Liver proteome of chow-fed mice treated with a mitochondrial transcription inhibitor versus vehicle (rows 1–160 of 320)

Male C57BL/6N mice on a chow diet received either vehicle or 30 mg/kg of an oral inhibitor of mitochondrial transcription (IMT) for four weeks, and whole liver was compared. IMT blocks POLRMT, the polymerase that transcribes mitochondrial DNA. That DNA encodes core subunits of oxidative phosphorylation complexes I, III, IV and V as well as the mitochondrial ribosomal RNAs.

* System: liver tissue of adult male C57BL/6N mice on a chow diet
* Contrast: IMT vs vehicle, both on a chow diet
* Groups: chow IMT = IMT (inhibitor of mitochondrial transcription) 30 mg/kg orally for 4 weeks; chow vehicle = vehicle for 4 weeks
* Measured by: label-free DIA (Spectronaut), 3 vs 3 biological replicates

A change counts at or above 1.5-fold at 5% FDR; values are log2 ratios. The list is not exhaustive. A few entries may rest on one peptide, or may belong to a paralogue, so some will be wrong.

Of 4344 proteins compared, 160 were higher and 160 lower in “chow IMT” than in “chow vehicle”.

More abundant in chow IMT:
Serum amyloid P-component (Apcs) [P12246]: +2.2, 3/3 agree, q=0.0003; Cytochrome P450 4A14 (Cyp4a14) [O35728]: +2.1, 3/3 agree, q=0.001; DNA-directed RNA polymerase, mitochondrial (Polrmt) [Q8BKF1]: +2.1, 3/3 agree, q=0.002; Phosphatidylserine decarboxylase proenzyme, mitochondrial (Pisd) [Q8BSF4]: +1.8, 3/3 agree, q=7e-05; Small integral membrane protein 8 (Smim8) [Q9CQQ0]: +1.7, 3/3 agree, q=0.03; Sulfide:quinone oxidoreductase, mitochondrial (Sqor) [Q9R112]: +1.6, 3/3 agree, q=0.0002; Heme A synthase COX15 (Cox15) [Q8BJ03]: +1.6, 3/3 agree, q=9e-05; SPRY domain-containing protein 4 (Spryd4) [Q91WK1]: +1.5, 3/3 agree, q=4e-05; Acyl-CoA synthetase short-chain family member 3, mitochondrial (Acss3) [Q14DH7]: +1.4, 3/3 agree, q=0.001; Histidine--tRNA ligase, mitochondrial (Hars2) [Q99KK9]: +1.3, 3/3 agree, q=0.0006; Glutathione S-transferase (Gstp3) [F6RWR5]: +1.3, 3/3 agree, q=0.0004; Ncbp2 antisense 2 (head to head) (Ncbp2as2) [A0A0J9YTR2]: +1.3, 3/3 agree, q=0.03; Cardiolipin synthase (CMP-forming) (Crls1) [Q80ZM8]: +1.2, 3/3 agree, q=0.0009; 3-ketoacyl-CoA thiolase B, peroxisomal (Acaa1b) [Q8VCH0]: +1.2, 3/3 agree, q=0.004; Cysteine dioxygenase type 1 (Cdo1) [P60334]: +1.2, 3/3 agree, q=0.006; Mitochondrial inner membrane protease subunit 1 (Immp1l) [Q9CQU8]: +1.2, 3/3 agree, q=0.02; Mitochondrial inner membrane m-AAA protease component AFG3L1 (Afg3l1) [Q920A7]: +1.2, 3/3 agree, q=0.0004; 3-hydroxyisobutyrate dehydrogenase, mitochondrial (Hibadh) [Q99L13]: +1.2, 3/3 agree, q=0.0003; Acyl-coenzyme A thioesterase 2, mitochondrial (Acot2) [Q9QYR9]: +1.1, 3/3 agree, q=0.002; RIKEN cDNA 2310061I04 gene (2310061I04Rik) [B8JJ66]: +1.1, 3/3 agree, q=0.05; Succinate dehydrogenase assembly factor 2, mitochondrial (Sdhaf2) [Q8C6I2]: +1.1, 3/3 agree, q=0.002; Acyl-coenzyme A thioesterase 3 (Acot3) [Q9QYR7]: +1.1, 3/3 agree, q=0.0003; Ubiquinol-cytochrome c reductase complex assembly factor 5 (Uqcc5) [Q8C1Q6]: +1.0, 3/3 agree, q=0.05; Sulfotransferase 1C2 (Sult1c2) [Q9D939]: +1.0, 3/3 agree, q=0.006; Leucine carboxyl methyltransferase 1 (Lcmt1) [A0A0U1RNF2]: +1.0, 3/3 agree, q=0.02; Proton-coupled zinc antiporter SLC30A9, mitochondrial (Slc30a9) [Q5IRJ6]: +1.0, 3/3 agree, q=0.003.
Mitochondrial dicarboxylate carrier (Slc25a10) [Q9QZD8]: +1.0, 3/3 agree, q=0.001; Acyl-coenzyme A thioesterase 1 (Acot1) [O55137]: +1.0, 3/3 agree, q=0.004; Echinoderm microtubule-associated protein-like 2 (Eml2) [Q7TNG5]: +1.0, 3/3 agree, q=0.004; Solute carrier family 25 member 16 (Slc25a16) [Q8C0K5]: +1.0, 3/3 agree, q=0.0006; Protein FMC1 homolog (Fmc1) [Q9CR13]: +1.0, 3/3 agree, q=0.009; Calcium uptake protein 2, mitochondrial (Micu2) [Q8CD10]: +1.0, 3/3 agree, q=0.04; Required for meiotic nuclear division protein 1 homolog (Rmnd1) [Q8CI78]: +1.0, 3/3 agree, q=0.004; Guanylate cyclase 2G (Gucy2g) [Q6TL19]: +1.0, 3/3 agree, q=0.0003; Metalloendopeptidase OMA1, mitochondrial (Oma1) [Q9D8H7]: +1.0, 3/3 agree, q=0.009; Mitochondrial inner membrane m-AAA protease component paraplegin (Spg7) [Q3ULF4]: +1.0, 3/3 agree, q=0.0006; Mitochondrial import inner membrane translocase subunit TIM16 (Pam16) [Q9CQV1]: +1.0, 3/3 agree, q=0.0007; Acyl-coenzyme A thioesterase 13 (Acot13) [Q9CQR4]: +1.0, 3/3 agree, q=0.0003; Surfeit locus protein 1 (Surf1) [P09925]: +1.0, 3/3 agree, q=0.0003; Mitochondrial pyruvate carrier 2 (Mpc2) [Q9D023]: +0.9, 3/3 agree, q=0.0004; Mitochondrial import inner membrane translocase subunit TIM14 (Dnajc19) [Q9CQV7]: +0.9, 3/3 agree, q=0.004; Cytochrome P450 7A1 (Cyp7a1) [Q64505]: +0.9, 3/3 agree, q=0.05; Presequence protease, mitochondrial (Pitrm1) [Q8K411]: +0.9, 3/3 agree, q=0.001; Carnitine O-acetyltransferase (Crat) [P47934]: +0.9, 3/3 agree, q=0.0008; Elongation factor Ts, mitochondrial (Tsfm) [Q9CZR8]: +0.9, 3/3 agree, q=0.0006; Glutathione S-transferase 3, mitochondrial (Mgst3) [Q9CPU4]: +0.9, 3/3 agree, q=0.01; Electron transfer flavoprotein regulatory factor 1 (Etfrf1) [Q91V16]: +0.9, 3/3 agree, q=0.0008; Ankyrin-1 (Ank1) [Q02357]: +0.9, 3/3 agree, q=0.02; 3-ketoacyl-CoA thiolase A, peroxisomal (Acaa1a) [Q921H8]: +0.9, 3/3 agree, q=0.01; Calcium-independent phospholipase A2-gamma (Pnpla8) [Q8K1N1]: +0.9, 3/3 agree, q=0.003; BolA-like protein 3 (Bola3) [Q8CEI1]: +0.9, 3/3 agree, q=0.002; Carbonic anhydrase 1 (Ca1) [P13634]: +0.9, 3/3 agree, q=0.04.
Atypical kinase COQ8A, mitochondrial (Coq8a) [Q60936]: +0.9, 3/3 agree, q=0.0008; Acyl-Coenzyme A dehydrogenase family, member 12 (Acad12) [D3Z7X0]: +0.8, 3/3 agree, q=0.0003; Protein FAM210B, mitochondrial (Fam210b) [Q9D8B6]: +0.8, 3/3 agree, q=0.0008; 2-oxoisovalerate dehydrogenase subunit beta, mitochondrial (Bckdhb) [Q6P3A8]: +0.8, 3/3 agree, q=0.0005; Glycine N-acyltransferase-like protein (Gm4952) [Q5FW57]: +0.8, 3/3 agree, q=0.0003; Methionine--tRNA ligase, mitochondrial (Mars2) [Q499X9]: +0.8, 3/3 agree, q=0.008; Peroxisomal succinyl-coenzyme A thioesterase (Acot4) [Q8BWN8]: +0.8, 3/3 agree, q=0.005; Cytochrome c oxidase assembly factor 7 (Coa7) [Q921H9]: +0.8, 3/3 agree, q=0.003; ATP-binding cassette sub-family D member 2 (Abcd2) [Q61285]: +0.8, 3/3 agree, q=0.04; Acetyl-CoA carboxylase 1 (Acaca) [Q5SWU9]: +0.8, 3/3 agree, q=0.01; Dihydrolipoyllysine-residue acetyltransferase component of pyruvate dehydrogenase complex, mitochondrial (Dlat) [Q8BMF4]: +0.8, 3/3 agree, q=0.0004; Presenilin-associated rhomboid-like protein, mitochondrial (Parl) [Q5XJY4]: +0.8, 3/3 agree, q=0.002; Hydroxymethylglutaryl-CoA synthase, cytoplasmic (Hmgcs1) [Q8JZK9]: +0.8, 3/3 agree, q=0.001; Dimethylglycine dehydrogenase, mitochondrial (Dmgdh) [Q9DBT9]: +0.8, 3/3 agree, q=0.0004; Protein FAM210A (Fam210a) [Q8BGY7]: +0.8, 3/3 agree, q=0.008; Trimethyllysine dioxygenase, mitochondrial (Tmlhe) [Q91ZE0]: +0.8, 3/3 agree, q=0.008; Acetyl-CoA acetyltransferase, mitochondrial (Acat1) [Q8QZT1]: +0.8, 3/3 agree, q=0.0004; AarF domain-containing protein kinase 1 (Adck1) [Q9D0L4]: +0.8, 3/3 agree, q=0.01; Iron-sulfur cluster assembly 2 homolog, mitochondrial (Isca2) [Q9DCB8]: +0.8, 3/3 agree, q=0.002; Calcium uptake protein 1, mitochondrial (Micu1) [Q8VCX5]: +0.8, 3/3 agree, q=0.03; Small integral membrane protein 20 (Smim20) [D3Z7Q2]: +0.8, 3/3 agree, q=0.02; Pyruvate dehydrogenase E1 component subunit alpha, testis-specific form, mitochondrial (Pdha2) [P35487]: +0.7, 3/3 agree, q=0.001; Glycerol-3-phosphate dehydrogenase, mitochondrial (Gpd2) [Q64521]: +0.7, 3/3 agree, q=0.0004; Succinate dehydrogenase [ubiquinone] cytochrome b small subunit, mitochondrial (Sdhd) [Q9CXV1]: +0.7, 3/3 agree, q=0.0007; 2,4-dienoyl-CoA reductase [(3E)-enoyl-CoA-producing], mitochondrial (Decr1) [Q9CQ62]: +0.7, 3/3 agree, q=0.0004; Succinate dehydrogenase cytochrome b560 subunit, mitochondrial (Sdhc) [Q9CZB0]: +0.7, 3/3 agree, q=0.0008.
Ornithine aminotransferase, mitochondrial (Oat) [P29758]: +0.7, 3/3 agree, q=0.007; Enoyl-CoA delta isomerase 1, mitochondrial (Eci1) [P42125]: +0.7, 3/3 agree, q=0.0007.

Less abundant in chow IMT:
Large ribosomal subunit protein mL55 (Mrpl55) [Q9CZ83]: -3.1, 3/3 agree, q=0.0001; Small ribosomal subunit protein uS11m (Mrps11) [Q9DCA2]: -3.0, 3/3 agree, q=0.0003; Large ribosomal subunit protein bL27m (Mrpl27) [Q99N92]: -3.0, 3/3 agree, q=0.0006; Large ribosomal subunit protein bL33m (Mrpl33) [Q9CQP0]: -2.9, 3/3 agree, q=0.0003; Large ribosomal subunit protein uL14m (Mrpl14) [Q9D1I6]: -2.9, 3/3 agree, q=0.004; Large ribosomal subunit protein uL1m (Mrpl1) [Q99N96]: -2.9, 3/3 agree, q=0.0003; Small ribosomal subunit protein mS37 (Chchd1) [Q9CQA6]: -2.9, 2/2 agree, q=0.0008; Perilipin-4 (Plin4) [O88492]: -2.8, 3/3 agree, q=0.02; Large ribosomal subunit protein bL34m (Mrpl34) [Q99N91]: -2.7, 3/3 agree, q=9e-05; Small ribosomal subunit protein mS33 (Mrps33) [Q9D2R8]: -2.7, 3/3 agree, q=0.0002.
Large ribosomal subunit protein mL41 (Mrpl41) [Q9CQN7]: -2.7, 3/3 agree, q=0.001; Ubiquinol-cytochrome-c reductase complex assembly factor 3 (Uqcc3) [Q8K2T4]: -2.6, 3/3 agree, q=0.002; Small ribosomal subunit protein bS18m (Mrps18c) [Q8R2L5]: -2.6, 3/3 agree, q=0.0002; Small ribosomal subunit protein bS21m (Mrps21) [P58059]: -2.6, 3/3 agree, q=0.001; Large ribosomal subunit protein uL2m (Mrpl2) [Q9D773]: -2.4, 3/3 agree, q=0.0003; Small ribosomal subunit protein uS3m (Mrps24) [Q9CQV5]: -2.4, 3/3 agree, q=0.0006; Large ribosomal subunit protein mL65 (Mrps30) [Q9D0G0]: -2.4, 3/3 agree, q=9e-05; Large ribosomal subunit protein mL40 (Mrpl40) [Q9Z2Q5]: -2.4, 3/3 agree, q=0.0002; Small ribosomal subunit protein uS14m (Mrps14) [Q9CR88]: -2.4, 3/3 agree, q=0.006; Cytochrome c oxidase subunit 2 (Mtco2) [P00405]: -2.4, 3/3 agree, q=4e-05.
NADH dehydrogenase [ubiquinone] 1 alpha subcomplex subunit 1 (Ndufa1) [O35683]: -2.4, 2/2 agree, q=0.01; Large ribosomal subunit protein mL43 (Mrpl43) [Q99N89]: -2.4, 3/3 agree, q=7e-05; Cytochrome c oxidase subunit 5B, mitochondrial (Cox5b) [P19536]: -2.4, 3/3 agree, q=4e-05; Cytochrome c oxidase subunit 6A1, mitochondrial (Cox6a1) [P43024]: -2.3, 3/3 agree, q=0.0004; Large ribosomal subunit protein mL44 (Mrpl44) [Q9CY73]: -2.3, 3/3 agree, q=0.0006; Large ribosomal subunit protein uL4m (Mrpl4) [Q9DCU6]: -2.3, 3/3 agree, q=0.0003; Large ribosomal subunit protein mL38 (Mrpl38) [Q8K2M0]: -2.2, 3/3 agree, q=0.0001; Large ribosomal subunit protein bL32m (Mrpl32) [Q9DCI9]: -2.2, 3/3 agree, q=0.0007; Cytochrome c oxidase subunit 6B1 (Cox6b1) [P56391]: -2.2, 3/3 agree, q=0.0001; Small ribosomal subunit protein uS7m (Mrps7) [Q80X85]: -2.2, 3/3 agree, q=0.006.
Large ribosomal subunit protein mL64 (Gadd45gip1) [Q9CR59]: -2.1, 3/3 agree, q=0.001; Cytochrome c oxidase subunit 3 (mt-Co3) [P00416]: -2.1, 3/3 agree, q=0.0002; Cytochrome c oxidase subunit 6C (Cox6c) [Q9CPQ1]: -2.1, 3/3 agree, q=4e-05; Large ribosomal subunit protein mL45 (Mrpl45) [Q9D0Q7]: -2.1, 3/3 agree, q=0.0003; Small ribosomal subunit protein uS17m (Mrps17) [Q9CQE3]: -2.1, 3/3 agree, q=0.002; Small ribosomal subunit protein mS35 (Mrps35) [Q8BJZ4]: -2.1, 3/3 agree, q=0.0002; Cytochrome c oxidase subunit 1 (Mtco1) [P00397]: -2.1, 3/3 agree, q=0.001; Large ribosomal subunit protein mL50 (Mrpl50) [Q8VDT9]: -2.1, 3/3 agree, q=7e-05; Large ribosomal subunit protein bL19m (Mrpl19) [Q9D338]: -2.1, 3/3 agree, q=7e-05; Large ribosomal subunit protein bL21m (Mrpl21) [Q9D1N9]: -2.1, 3/3 agree, q=0.0006.
Cytochrome c oxidase subunit 7A2, mitochondrial (Cox7a2) [P48771]: -2.0, 3/3 agree, q=4e-05; Large ribosomal subunit protein mL49 (Mrpl49) [Q9CQ40]: -2.0, 3/3 agree, q=0.0002; Large ribosomal subunit protein uL18m (Mrpl18) [Q9CQL5]: -2.0, 3/3 agree, q=0.0004; Small ribosomal subunit protein mS39 (Ptcd3) [Q14C51]: -2.0, 3/3 agree, q=6e-05; Large ribosomal subunit protein mL46 (Mrpl46) [Q9EQI8]: -2.0, 3/3 agree, q=0.0003; Small ribosomal subunit protein uS5m (Mrps5) [Q99N87]: -2.0, 3/3 agree, q=7e-05; Small ribosomal subunit protein uS2m (Mrps2) [Q924T2]: -2.0, 3/3 agree, q=6e-05; Large ribosomal subunit protein mL39 (Mrpl39) [Q9JKF7]: -2.0, 3/3 agree, q=0.0004; NADH-ubiquinone oxidoreductase chain 5 (Mtnd5) [P03921]: -1.9, 3/3 agree, q=0.0008; Large ribosomal subunit protein uL3m (Mrpl3) [Q99N95]: -1.9, 3/3 agree, q=0.002.
Large ribosomal subunit protein uL15m (Mrpl15) [Q9CPR5]: -1.9, 3/3 agree, q=0.0002; Small ribosomal subunit protein mS29 (Dap3) [Q9ER88]: -1.8, 3/3 agree, q=5e-05; Large ribosomal subunit protein mL53 (Mrpl53) [Q9D1H8]: -1.8, 3/3 agree, q=0.0005; Leucine-rich PPR motif-containing protein, mitochondrial (Lrpprc) [Q6PB66]: -1.8, 3/3 agree, q=4e-05; NADH dehydrogenase [ubiquinone] flavoprotein 3, mitochondrial (Ndufv3) [Q8BK30]: -1.8, 3/3 agree, q=0.003; Small ribosomal subunit protein mS22 (Mrps22) [Q9CXW2]: -1.8, 3/3 agree, q=9e-05; Small ribosomal subunit protein bS6m (Mrps6) [P58064]: -1.8, 3/3 agree, q=0.0006; Cytochrome c oxidase subunit 7C, mitochondrial (Cox7c) [P17665]: -1.8, 3/3 agree, q=0.0001; SRA stem-loop-interacting RNA-binding protein, mitochondrial (Slirp) [Q9D8T7]: -1.8, 3/3 agree, q=0.0004; Small ribosomal subunit protein mS23 (Mrps23) [Q8VE22]: -1.7, 3/3 agree, q=4e-05.
Small ribosomal subunit protein uS15m (Mrps15) [Q9DC71]: -1.7, 3/3 agree, q=9e-05; Cytochrome c oxidase subunit 4 isoform 1, mitochondrial (Cox4i1) [P19783]: -1.7, 3/3 agree, q=4e-05; NADH dehydrogenase [ubiquinone] 1 beta subcomplex subunit 8, mitochondrial (Ndufb8) [Q9D6J5]: -1.7, 3/3 agree, q=0.002; Large ribosomal subunit protein mL48 (Mrpl48) [A0A140LHT6]: -1.7, 3/3 agree, q=0.0005; Major urinary protein 7 (Mup7) [L7MUC7]: -1.7, 3/3 agree, q=0.01; NADH dehydrogenase [ubiquinone] 1 beta subcomplex subunit 7 (Ndufb7) [Q9CR61]: -1.7, 3/3 agree, q=0.006; Small ribosomal subunit protein bS16m (Mrps16) [Q9CPX7]: -1.6, 3/3 agree, q=0.0002; Small ribosomal subunit protein mS26 (Mrps26) [Q80ZS3]: -1.6, 3/3 agree, q=0.0001; NADH dehydrogenase [ubiquinone] iron-sulfur protein 5 (Ndufs5) [Q99LY9]: -1.6, 3/3 agree, q=0.003; Large ribosomal subunit protein uL22m (Mrpl22) [Q8BU88]: -1.6, 3/3 agree, q=0.007.
Cytochrome b-c1 complex subunit 7 (Uqcrb) [Q9D855]: -1.5, 3/3 agree, q=0.0001; Cytochrome c oxidase subunit NDUFA4 (Ndufa4) [Q62425]: -1.5, 3/3 agree, q=0.0001; Large ribosomal subunit protein mL62 (Mrpl58) [Q8R035]: -1.5, 3/3 agree, q=0.0001; Cytochrome b-c1 complex subunit 2, mitochondrial (Uqcrc2) [Q9DB77]: -1.5, 3/3 agree, q=0.0002; NADH dehydrogenase [ubiquinone] 1 beta subcomplex subunit 9 (Ndufb9) [Q9CQJ8]: -1.5, 3/3 agree, q=0.005; NADH dehydrogenase [ubiquinone] 1 beta subcomplex subunit 6 (Ndufb6) [Q3UIU2]: -1.5, 3/3 agree, q=0.003; Cytochrome c oxidase subunit 5A, mitochondrial (Cox5a) [P12787]: -1.5, 3/3 agree, q=7e-05; NADH dehydrogenase [ubiquinone] 1 alpha subcomplex subunit 12 (Ndufa12) [Q7TMF3]: -1.5, 3/3 agree, q=0.003; NADH dehydrogenase [ubiquinone] 1 alpha subcomplex subunit 11 (Ndufa11) [Q9D8B4]: -1.5, 3/3 agree, q=0.01; Small ribosomal subunit protein uS9m (Mrps9) [Q9D7N3]: -1.5, 3/3 agree, q=0.003.

Most mitochondrial ribosomal proteins fall about four- to nine-fold, as do complex IV subunits (Mtco2, Cox5b, Cox6a1, Cox6b1). Several complex I subunits fall about two- to five-fold. This pattern is expected when mitochondrial transcripts are scarce. POLRMT, the drug's target, rises about four-fold, probably as a compensatory response. Fatty acid metabolism enzymes such as Acadl, Acaa1b, Acot2, Acot3 and Cyp4a14 are also up.